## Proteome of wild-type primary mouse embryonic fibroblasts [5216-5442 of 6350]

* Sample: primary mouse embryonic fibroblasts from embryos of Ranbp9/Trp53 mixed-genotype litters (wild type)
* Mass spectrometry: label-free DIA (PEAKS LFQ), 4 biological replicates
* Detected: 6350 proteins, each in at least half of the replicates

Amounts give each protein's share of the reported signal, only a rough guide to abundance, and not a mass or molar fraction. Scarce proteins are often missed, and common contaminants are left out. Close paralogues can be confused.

{"gene": "Sardh", "description": "Sarcosine dehydrogenase, mitochondrial", "share (ppm)": 18}
{"gene": "Ptx3", "description": "Pentraxin-related protein PTX3", "share (ppm)": 18}
{"gene": "Aph1a", "description": "Gamma-secretase subunit APH-1A", "share (ppm)": 18}
{"gene": "Myo7b", "description": "Unconventional myosin-VIIb", "share (ppm)": 18}
{"gene": "Mgp", "description": "Matrix Gla protein", "share (ppm)": 18}
{"gene": "Orc4", "description": "Origin recognition complex subunit 4", "share (ppm)": 18}
{"gene": "Ppp1r2-ps5", "description": "Protein phosphatase 1, regulatory (inhibitor) subunit 2, pseudogene 5", "share (ppm)": 18}
{"gene": "Rbm15b", "description": "Putative RNA-binding protein 15B", "share (ppm)": 18}
{"gene": "Rps6ka6", "description": "Ribosomal protein S6 kinase alpha-6", "share (ppm)": 18}
{"gene": "Smim11", "description": "Small integral membrane protein 11", "share (ppm)": 18}
{"gene": "Nfia", "description": "Nuclear factor 1 A-type", "share (ppm)": 18}
{"gene": "Mettl26", "description": "Methyltransferase-like 26", "share (ppm)": 18}
{"gene": "Dpp8", "description": "Dipeptidyl peptidase 8", "share (ppm)": 18}
{"gene": "Dtnbp1", "description": "Dysbindin", "share (ppm)": 18}
{"gene": "Cdk5rap2", "description": "CDK5 regulatory subunit-associated protein 2", "share (ppm)": 18}
{"gene": "Fam111a", "description": "Serine protease FAM111A", "share (ppm)": 18}
{"gene": "Lars2", "description": "Probable leucine--tRNA ligase, mitochondrial", "share (ppm)": 18}
{"gene": "Tspan4", "description": "Tetraspanin-4", "share (ppm)": 18}
{"gene": "Osbpl1a", "description": "Oxysterol-binding protein-related protein 1", "share (ppm)": 18}
{"gene": "Gstm6", "description": "Glutathione S-transferase Mu 6", "share (ppm)": 18}
{"gene": "Csnk1g1", "description": "Casein kinase I isoform gamma-1", "share (ppm)": 18}
{"gene": "Lrrc1", "description": "Leucine-rich repeat-containing protein 1", "share (ppm)": 18}
{"gene": "Usp33", "description": "Ubiquitin carboxyl-terminal hydrolase 33", "share (ppm)": 18}
{"gene": "Vipas39", "description": "Spermatogenesis-defective protein 39 homolog", "share (ppm)": 18}
{"gene": "Atrn", "description": "Attractin", "share (ppm)": 18}
{"gene": "Med30", "description": "Mediator of RNA polymerase II transcription subunit 30", "share (ppm)": 18}
{"gene": "Atp6v1e2", "description": "V-type proton ATPase subunit E 2", "share (ppm)": 18}
{"gene": "Rtl8b", "description": "CAAX box 1 homolog A (Human)", "share (ppm)": 18}
{"gene": "Magi2", "description": "Membrane-associated guanylate kinase, WW and PDZ domain-containing protein 2", "share (ppm)": 18}
{"gene": "Atg16l1", "description": "Autophagy-related protein 16-1", "share (ppm)": 18}
{"gene": "Chmp7", "description": "Charged multivesicular body protein 7", "share (ppm)": 18}
{"gene": "Sbf1", "description": "Myotubularin-related protein 5", "share (ppm)": 18}
{"gene": "Ankrd46", "description": "Ankyrin repeat domain-containing protein 46", "share (ppm)": 18}
{"gene": "Epha4", "description": "Ephrin type-A receptor 4", "share (ppm)": 18}
{"gene": "Setd1a", "description": "Histone-lysine N-methyltransferase SETD1A", "share (ppm)": 18}
{"gene": "Akap10", "description": "A-kinase anchor protein 10, mitochondrial", "share (ppm)": 18}
{"gene": "St3gal1", "description": "CMP-N-acetylneuraminate-beta-galactosamide-alpha-2,3-sialyltransferase 1", "share (ppm)": 18}
{"gene": "Bet1", "description": "BET1 homolog", "share (ppm)": 18}
{"gene": "Spry1", "description": "Protein sprouty homolog 1", "share (ppm)": 18}
{"gene": "Bcr", "description": "Breakpoint cluster region protein", "share (ppm)": 18}
{"gene": "Rps19bp1", "description": "Active regulator of SIRT1", "share (ppm)": 18}
{"gene": "Pecr", "description": "Peroxisomal trans-2-enoyl-CoA reductase", "share (ppm)": 18}
{"gene": "Suox", "description": "Sulfite oxidase, mitochondrial", "share (ppm)": 18}
{"gene": "Dynlt3", "description": "Dynein light chain Tctex-type 3", "share (ppm)": 18}
{"gene": "Git2", "description": "ARF GTPase-activating protein GIT2", "share (ppm)": 18}
{"gene": "Lipt2", "description": "Octanoyl-[acyl-carrier-protein]:protein N-octanoyltransferase LIPT2, mitochondrial", "share (ppm)": 18}
{"gene": "Pter", "description": "N-acetyltaurine hydrolase", "share (ppm)": 18}
{"gene": "Ubtd2", "description": "Ubiquitin domain-containing protein 2", "share (ppm)": 18}
{"gene": "Saraf", "description": "Store-operated calcium entry-associated regulatory factor", "share (ppm)": 18}
{"gene": "Crabp2", "description": "Cellular retinoic acid-binding protein 2", "share (ppm)": 18}
{"gene": "Tent2", "description": "Poly(A) RNA polymerase GLD2", "share (ppm)": 18}
{"gene": "Pir", "description": "Pirin", "share (ppm)": 18}
{"gene": "Rfk", "description": "Riboflavin kinase", "share (ppm)": 18}
{"gene": "Gna14", "description": "Guanine nucleotide-binding protein subunit alpha-14", "share (ppm)": 18}
{"gene": "Q9CWU4", "description": "UPF0690 protein C1orf52 homolog", "share (ppm)": 18}
{"gene": "Mrpl30", "description": "Large ribosomal subunit protein uL30m", "share (ppm)": 18}
{"gene": "Pank2", "description": "Pantothenate kinase 2, mitochondrial", "share (ppm)": 18}
{"gene": "Tnrc6a", "description": "Trinucleotide repeat-containing gene 6A protein", "share (ppm)": 18}
{"gene": "Slc4a1ap", "description": "Solute carrier family 4 (anion exchanger), member 1, adaptor protein", "share (ppm)": 18}
{"gene": "Dnajc21", "description": "DnaJ homolog subfamily C member 21", "share (ppm)": 18}
{"gene": "Hdhd5", "description": "Haloacid dehalogenase-like hydrolase domain-containing 5", "share (ppm)": 18}
{"gene": "Pcbp3", "description": "Poly(rC)-binding protein 3", "share (ppm)": 18}
{"gene": "Papolg", "description": "Poly(A) polymerase gamma", "share (ppm)": 18}
{"gene": "Mnat1", "description": "CDK-activating kinase assembly factor MAT1", "share (ppm)": 18}
{"gene": "Atp9b", "description": "Probable phospholipid-transporting ATPase IIB", "share (ppm)": 18}
{"gene": "Pgpep1", "description": "Pyroglutamyl-peptidase 1", "share (ppm)": 18}
{"gene": "Abhd6", "description": "Monoacylglycerol lipase ABHD6", "share (ppm)": 18}
{"gene": "Orc3", "description": "Origin recognition complex subunit 3", "share (ppm)": 18}
{"gene": "Dph1", "description": "2-(3-amino-3-carboxypropyl)histidine synthase subunit 1", "share (ppm)": 18}
{"gene": "Brd9", "description": "Bromodomain-containing protein 9", "share (ppm)": 18}
{"gene": "Rmc1", "description": "Regulator of MON1-CCZ1 complex", "share (ppm)": 18}
{"gene": "Adarb1", "description": "Double-stranded RNA-specific editase 1", "share (ppm)": 18}
{"gene": "Ccny", "description": "Cyclin-Y", "share (ppm)": 18}
{"gene": "Aspn", "description": "Asporin", "share (ppm)": 18}
{"gene": "Cdk17", "description": "Cyclin-dependent kinase 17", "share (ppm)": 18}
{"gene": "Dtd2", "description": "D-aminoacyl-tRNA deacylase 2", "share (ppm)": 18}
{"gene": "Tpmt", "description": "Thiopurine S-methyltransferase", "share (ppm)": 18}
{"gene": "Gvin1", "description": "Interferon-induced very large GTPase 1", "share (ppm)": 17}
{"gene": "Mau2", "description": "MAU2 chromatid cohesion factor homolog", "share (ppm)": 17}
{"gene": "Mbnl1", "description": "Muscleblind-like protein 1", "share (ppm)": 17}
{"gene": "Tarbp2", "description": "RISC-loading complex subunit TARBP2", "share (ppm)": 17}
{"gene": "Inpp5k", "description": "Inositol polyphosphate 5-phosphatase K", "share (ppm)": 17}
{"gene": "Gmpr", "description": "GMP reductase 1", "share (ppm)": 17}
{"gene": "Prkab2", "description": "5'-AMP-activated protein kinase subunit beta-2", "share (ppm)": 17}
{"gene": "Paxbp1", "description": "PAX3- and PAX7-binding protein 1", "share (ppm)": 17}
{"gene": "Ercc2", "description": "General transcription and DNA repair factor IIH helicase subunit XPD", "share (ppm)": 17}
{"gene": "St3gal6", "description": "Type 2 lactosamine alpha-2,3-sialyltransferase", "share (ppm)": 17}
{"gene": "Trpc4ap", "description": "Short transient receptor potential channel 4-associated protein", "share (ppm)": 17}
{"gene": "Tsc2", "description": "Tuberin", "share (ppm)": 17}
{"gene": "Aldob", "description": "Fructose-bisphosphate aldolase B", "share (ppm)": 17}
{"gene": "Pdpr", "description": "Pyruvate dehydrogenase phosphatase regulatory subunit, mitochondrial", "share (ppm)": 17}
{"gene": "Chst12", "description": "Carbohydrate sulfotransferase 12", "share (ppm)": 17}
{"gene": "Ap1s2", "description": "AP-1 complex subunit sigma-2", "share (ppm)": 17}
{"gene": "Uros", "description": "Uroporphyrinogen-III synthase", "share (ppm)": 17}
{"gene": "Dhodh", "description": "Dihydroorotate dehydrogenase (quinone), mitochondrial", "share (ppm)": 17}
{"gene": "Atpaf1", "description": "ATP synthase mitochondrial F1 complex assembly factor 1", "share (ppm)": 17}
{"gene": "Piezo2", "description": "Piezo-type mechanosensitive ion channel component 2", "share (ppm)": 17}
{"gene": "Bcas3", "description": "BCAS3 microtubule associated cell migration factor", "share (ppm)": 17}
{"gene": "Dym", "description": "Dymeclin", "share (ppm)": 17}
{"gene": "Cit", "description": "Citron Rho-interacting kinase", "share (ppm)": 17}
{"gene": "Foxred1", "description": "FAD-dependent oxidoreductase domain-containing protein 1", "share (ppm)": 17}
{"gene": "Runx1", "description": "Runt-related transcription factor 1", "share (ppm)": 17}
{"gene": "Mtr", "description": "Methionine synthase", "share (ppm)": 17}
{"gene": "Psme3ip1", "description": "PSME3-interacting protein", "share (ppm)": 17}
{"gene": "Ppp1r9a", "description": "Neurabin-1", "share (ppm)": 17}
{"gene": "Mkln1", "description": "Muskelin", "share (ppm)": 17}
{"gene": "Myo1g", "description": "Unconventional myosin-Ig", "share (ppm)": 17}
{"gene": "Atp11c", "description": "Phospholipid-transporting ATPase 11C", "share (ppm)": 17}
{"gene": "Ccdc167", "description": "Coiled-coil domain-containing protein 167", "share (ppm)": 17}
{"gene": "Rflnb", "description": "Refilin-B", "share (ppm)": 17}
{"gene": "Grk5", "description": "G protein-coupled receptor kinase 5", "share (ppm)": 17}
{"gene": "Tarbp1", "description": "tRNA (guanosine(18)-2'-O)-methyltransferase TARBP1", "share (ppm)": 17}
{"gene": "Nbea", "description": "Neurobeachin", "share (ppm)": 17}
{"gene": "Ccnc", "description": "Cyclin-C", "share (ppm)": 17}
{"gene": "Nsd2", "description": "Histone-lysine N-methyltransferase NSD2", "share (ppm)": 17}
{"gene": "Znf280c", "description": "Zinc finger protein 280C", "share (ppm)": 17}
{"gene": "LRWD1", "description": "Leucine-rich repeat and WD repeat-containing protein 1", "share (ppm)": 17}
{"gene": "Pmf1", "description": "Polyamine-modulated factor 1", "share (ppm)": 17}
{"gene": "Smyd2", "description": "N-lysine methyltransferase SMYD2", "share (ppm)": 17}
{"gene": "Trim33", "description": "E3 ubiquitin-protein ligase TRIM33", "share (ppm)": 17}
{"gene": "Adam12", "description": "Disintegrin and metalloproteinase domain-containing protein 12", "share (ppm)": 17}
{"gene": "Slc35a1", "description": "CMP-sialic acid transporter", "share (ppm)": 17}
{"gene": "Dpep1", "description": "Dipeptidase 1", "share (ppm)": 17}
{"gene": "Stxbp2", "description": "Syntaxin-binding protein 2", "share (ppm)": 17}
{"gene": "Itpripl2", "description": "Inositol 1,4,5-trisphosphate receptor-interacting protein-like 2", "share (ppm)": 17}
{"gene": "Wipi1", "description": "WD repeat domain phosphoinositide-interacting protein 1", "share (ppm)": 17}
{"gene": "Golga1", "description": "Golgin subfamily A member 1", "share (ppm)": 17}
{"gene": "Slc35d1", "description": "Nucleotide sugar transporter SLC35D1", "share (ppm)": 17}
{"gene": "Galnt4", "description": "Polypeptide N-acetylgalactosaminyltransferase 4", "share (ppm)": 17}
{"gene": "Gkap1", "description": "G kinase-anchoring protein 1", "share (ppm)": 17}
{"gene": "Scap", "description": "Sterol regulatory element-binding protein cleavage-activating protein", "share (ppm)": 17}
{"gene": "Ifrd2", "description": "Interferon-related developmental regulator 2", "share (ppm)": 17}
{"gene": "Abcc4", "description": "ATP-binding cassette sub-family C member 4", "share (ppm)": 17}
{"gene": "Frk", "description": "Tyrosine-protein kinase FRK", "share (ppm)": 17}
{"gene": "Atcay", "description": "Caytaxin", "share (ppm)": 17}
{"gene": "Cmss1", "description": "Protein CMSS1", "share (ppm)": 17}
{"gene": "Bloc1s1", "description": "Biogenesis of lysosome-related organelles complex 1 subunit 1", "share (ppm)": 17}
{"gene": "Trim26", "description": "Tripartite motif-containing protein 26", "share (ppm)": 17}
{"gene": "Snx8", "description": "Sorting nexin-8", "share (ppm)": 17}
{"gene": "Magee1", "description": "Melanoma-associated antigen E1", "share (ppm)": 17}
{"gene": "Alkbh3", "description": "Alpha-ketoglutarate-dependent dioxygenase alkB homolog 3", "share (ppm)": 17}
{"gene": "Pals1", "description": "Protein PALS1", "share (ppm)": 17}
{"gene": "Senp7", "description": "Sentrin-specific protease 7", "share (ppm)": 17}
{"gene": "Apobec3", "description": "DNA dC->dU-editing enzyme APOBEC-3", "share (ppm)": 17}
{"gene": "Atp13a4", "description": "Probable cation-transporting ATPase 13A4", "share (ppm)": 17}
{"gene": "Epha7", "description": "Ephrin type-A receptor 7", "share (ppm)": 17}
{"gene": "Nubpl", "description": "Iron-sulfur cluster transfer protein NUBPL", "share (ppm)": 17}
{"gene": "Ttc4", "description": "Tetratricopeptide repeat protein 4", "share (ppm)": 17}
{"gene": "Capn13", "description": "Calpain-13", "share (ppm)": 17}
{"gene": "Ints8", "description": "Integrator complex subunit 8", "share (ppm)": 17}
{"gene": "Ercc3", "description": "General transcription and DNA repair factor IIH helicase/translocase subunit XPB", "share (ppm)": 17}
{"gene": "Tm7sf3", "description": "Transmembrane 7 superfamily member 3", "share (ppm)": 17}
{"gene": "Ric1", "description": "Guanine nucleotide exchange factor subunit RIC1", "share (ppm)": 17}
{"gene": "Prkaa2", "description": "5'-AMP-activated protein kinase catalytic subunit alpha-2", "share (ppm)": 17}
{"gene": "Cpt1c", "description": "Palmitoyl thioesterase CPT1C", "share (ppm)": 17}
{"gene": "Nfxl1", "description": "Nuclear transcription factor, X-box binding-like 1", "share (ppm)": 17}
{"gene": "Ubap1", "description": "Ubiquitin-associated protein 1", "share (ppm)": 17}
{"gene": "Ttc9c", "description": "Tetratricopeptide repeat protein 9C", "share (ppm)": 17}
{"gene": "Vps37b", "description": "Vacuolar protein sorting-associated protein 37B", "share (ppm)": 17}
{"gene": "Becn1", "description": "Beclin-1", "share (ppm)": 17}
{"gene": "Patl1", "description": "Protein PAT1 homolog 1", "share (ppm)": 17}
{"gene": "Trps1", "description": "Zinc finger transcription factor Trps1", "share (ppm)": 17}
{"gene": "Herc1", "description": "HECT-type E3 ubiquitin transferase", "share (ppm)": 17}
{"gene": "Rpp14", "description": "Ribonuclease P protein subunit p14", "share (ppm)": 17}
{"gene": "Kif20b", "description": "Kinesin-like protein KIF20B", "share (ppm)": 17}
{"gene": "Mical3", "description": "[F-actin]-monooxygenase MICAL3", "share (ppm)": 17}
{"gene": "Mrpl43", "description": "Large ribosomal subunit protein mL43", "share (ppm)": 17}
{"gene": "Bub1b", "description": "Mitotic checkpoint serine/threonine-protein kinase BUB1 beta", "share (ppm)": 17}
{"gene": "Ncapd3", "description": "Condensin-2 complex subunit D3", "share (ppm)": 17}
{"gene": "Rbpms2", "description": "RNA-binding protein with multiple splicing 2", "share (ppm)": 17}
{"gene": "Pde4a", "description": "3',5'-cyclic-AMP phosphodiesterase 4A", "share (ppm)": 17}
{"gene": "Kif13b", "description": "Kinesin family member 13B", "share (ppm)": 17}
{"gene": "Med4", "description": "Mediator of RNA polymerase II transcription subunit 4", "share (ppm)": 16}
{"gene": "Trim24", "description": "Transcription intermediary factor 1-alpha", "share (ppm)": 16}
{"gene": "Ncbp2as2", "description": "Ncbp2 antisense 2 (head to head)", "share (ppm)": 16}
{"gene": "Mrps12", "description": "Small ribosomal subunit protein uS12m", "share (ppm)": 16}
{"gene": "Ahcyl2", "description": "Putative adenosylhomocysteinase 3", "share (ppm)": 16}
{"gene": "Klhl26", "description": "Kelch-like protein 26", "share (ppm)": 16}
{"gene": "Tapbpl", "description": "Tapasin-related protein", "share (ppm)": 16}
{"gene": "Irs1", "description": "Insulin receptor substrate 1", "share (ppm)": 16}
{"gene": "Taf15", "description": "TAF15 RNA polymerase II, TATA box binding protein (TBP)-associated factor", "share (ppm)": 16}
{"gene": "Fem1b", "description": "Protein fem-1 homolog B", "share (ppm)": 16}
{"gene": "Rtf2", "description": "Replication termination factor 2", "share (ppm)": 16}
{"gene": "Elp5", "description": "Elongator complex protein 5", "share (ppm)": 16}
{"gene": "Cd276", "description": "CD276 antigen", "share (ppm)": 16}
{"gene": "Spout1", "description": "28S rRNA (uridine-N(3))-methyltransferase", "share (ppm)": 16}
{"gene": "Nfyb", "description": "Nuclear transcription factor Y subunit beta", "share (ppm)": 16}
{"gene": "Psmd10", "description": "26S proteasome non-ATPase regulatory subunit 10", "share (ppm)": 16}
{"gene": "Rhoj", "description": "Rho-related GTP-binding protein RhoJ", "share (ppm)": 16}
{"gene": "Snx16", "description": "Sorting nexin-16", "share (ppm)": 16}
{"gene": "Usp38", "description": "Ubiquitin carboxyl-terminal hydrolase 38", "share (ppm)": 16}
{"gene": "Polr3f", "description": "DNA-directed RNA polymerase III subunit RPC6", "share (ppm)": 16}
{"gene": "Haus6", "description": "HAUS augmin-like complex, subunit 6", "share (ppm)": 16}
{"gene": "Limd2", "description": "LIM domain-containing protein 2", "share (ppm)": 16}
{"gene": "Washc3", "description": "WASH complex subunit 3", "share (ppm)": 16}
{"gene": "Cdk12", "description": "Cyclin-dependent kinase 12", "share (ppm)": 16}
{"gene": "Egln1", "description": "Egl nine homolog 1", "share (ppm)": 16}
{"gene": "Ggps1", "description": "Geranylgeranyl pyrophosphate synthase", "share (ppm)": 16}
{"gene": "Nab1", "description": "NGFI-A-binding protein 1", "share (ppm)": 16}
{"gene": "Gpat4", "description": "Glycerol-3-phosphate acyltransferase 4", "share (ppm)": 16}
{"gene": "Armcx2", "description": "Armadillo repeat-containing X-linked protein 2", "share (ppm)": 16}
{"gene": "Prxl2a", "description": "Peroxiredoxin-like 2A", "share (ppm)": 16}
{"gene": "Serpinb2", "description": "Plasminogen activator inhibitor 2, macrophage", "share (ppm)": 16}
{"gene": "Mios", "description": "GATOR2 complex protein MIOS", "share (ppm)": 16}
{"gene": "Ipo13", "description": "Importin-13", "share (ppm)": 16}
{"gene": "Ikbkg", "description": "NF-kappa-B essential modulator", "share (ppm)": 16}
{"gene": "Nudt7", "description": "Peroxisomal coenzyme A diphosphatase NUDT7", "share (ppm)": 16}
{"gene": "Pinx1", "description": "PIN2/TERF1-interacting telomerase inhibitor 1", "share (ppm)": 16}
{"gene": "Kdm5d", "description": "Lysine-specific demethylase 5D", "share (ppm)": 16}
{"gene": "D17h6s53e", "description": "Uncharacterized protein C6orf47 homolog", "share (ppm)": 16}
{"gene": "Ppip5k2", "description": "Inositol hexakisphosphate and diphosphoinositol-pentakisphosphate kinase 2", "share (ppm)": 16}
{"gene": "Adgra2", "description": "Adhesion G protein-coupled receptor A2", "share (ppm)": 16}
{"gene": "Optn", "description": "Optineurin", "share (ppm)": 16}
{"gene": "Ccdc97", "description": "Coiled-coil domain-containing protein 97", "share (ppm)": 16}
{"gene": "Mars2", "description": "Methionine--tRNA ligase, mitochondrial", "share (ppm)": 16}
{"gene": "Tgfb2", "description": "Transforming growth factor beta-2 proprotein", "share (ppm)": 16}
{"gene": "Cibar1", "description": "CBY1-interacting BAR domain-containing protein 1", "share (ppm)": 16}
{"gene": "Parp9", "description": "Protein mono-ADP-ribosyltransferase PARP9", "share (ppm)": 16}
{"gene": "Rufy2", "description": "RUN and FYVE domain-containing protein 2", "share (ppm)": 16}
{"gene": "Dcaf8l", "description": "DDB1 and CUL4 associated factor 8 like", "share (ppm)": 16}
{"gene": "Man2a2", "description": "Alpha-mannosidase 2x", "share (ppm)": 16}
{"gene": "Nedd1", "description": "Protein NEDD1", "share (ppm)": 16}
{"gene": "Dck", "description": "Deoxycytidine kinase", "share (ppm)": 16}
{"gene": "Erfe", "description": "Erythroferrone", "share (ppm)": 16}
{"gene": "Rgs12", "description": "Regulator of G-protein signaling 12", "share (ppm)": 16}
{"gene": "Gde1", "description": "Glycerophosphodiester phosphodiesterase 1", "share (ppm)": 16}
{"gene": "Arl6", "description": "ADP-ribosylation factor-like protein 6", "share (ppm)": 16}